Mus musculus Gjb6 Gap junction beta-6 protein

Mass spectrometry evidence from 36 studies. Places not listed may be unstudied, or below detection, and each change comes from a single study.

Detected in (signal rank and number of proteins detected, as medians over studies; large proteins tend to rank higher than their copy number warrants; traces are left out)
* circle of Willis | rank 1100 of 4000 (1 study)
* muscle | rank 1700 of 3500 (1 study)
* astrocytes | rank 2500 of 6200 (1 study)
* thalamus | rank 3400 of 8800 (1 study)
* brain | rank 3000 of 6400 (12 studies, middle half 2300 to 3600)
* cerebellum | rank 2900 of 4800 (2 studies, 2200 to 3600)
* hypothalamus | rank 3400 of 6300 (3 studies, 2600 to 3800)
* brain endothelial cells | rank 3000 of 4900 (2 studies, 2900 to 3200)
* striatum | rank 4100 of 8300 (2 studies, 3600 to 4600)
* hippocampus | rank 3600 of 6000 (7 studies, 2000 to 5800)

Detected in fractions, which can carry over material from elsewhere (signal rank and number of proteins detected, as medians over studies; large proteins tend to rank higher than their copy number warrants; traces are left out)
* hippocampus, synaptosomes | rank 2100 of 8100 (1 study)
* cerebral cortex, synaptosomes | rank 2300 of 8100 (1 study)

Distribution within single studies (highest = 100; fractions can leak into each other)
* dorsal spinal cord 100

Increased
* crude synaptic vesicle fraction from brains of mice; 3 months vs 1 month old, wild type: 1.9x (n=3)
* crude synaptic vesicle fraction from brains of mice; 10 months vs 1 month old, wild type: 2.5x (n=3)
* hippocampus of female mice; Tg-SwDI vs wild type, both placebo treated: 1.4x (n=4)

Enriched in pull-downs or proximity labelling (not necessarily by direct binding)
* streptavidin pull-downs of biotinylated proteins from isolated cortical blood vessels of adult mice with astrocyte-specific AAV expression; astrocyte TurboID endfoot pull-down vs tdTomato control pull-down, both PBS-injected: quantified only in TurboID PBS (n=3)
* biotinylated proteins captured from hippocampal CA1 pyramidal neurons of mice; PSD95 intrabody-TurboID vs control TurboID, AppNL-G-F mice, 1 month: quantified only in APP 1m PSD95 (n=4)
* biotinylated proteins captured from hippocampal CA1 pyramidal neurons of mice; PSD95 intrabody-TurboID vs control TurboID, wild-type mice, 6 months: 2.5x (n=4)

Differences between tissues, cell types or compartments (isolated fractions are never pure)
* Mus musculus; isolated brain endothelial cells vs full brain tissue: 3.2x lower (n=4)
* Mus musculus; dorsal spinal cord vs dorsal root ganglia: 20x higher (n=6)

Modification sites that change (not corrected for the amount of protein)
* S239 phosphorylation (P70689): hippocampus of adult male C57BL/6N mice; pilocarpine-induced status epilepticus vs mock treatment, both 24 h after, diazepam given to both: 1.6x lower (n=4)